RAN binding protein 2 (RANBP2), Chlorocebus sabaeus [A0A0D9RWS6]

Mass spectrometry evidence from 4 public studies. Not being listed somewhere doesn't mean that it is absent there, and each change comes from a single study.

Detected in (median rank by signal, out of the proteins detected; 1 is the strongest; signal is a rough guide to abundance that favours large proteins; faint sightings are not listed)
* Vero E6 cells | no. 350 of 5100 (2 studies, 100 to 600)
* Vero E6 cells (Chlorocebus sabaeus with Severe acute respiratory syndrome coronavirus 2) | no. 460 of 4400 (3 studies, 100 to 500)
* COS-7 cells | no. 1100 of 7900 (1 study)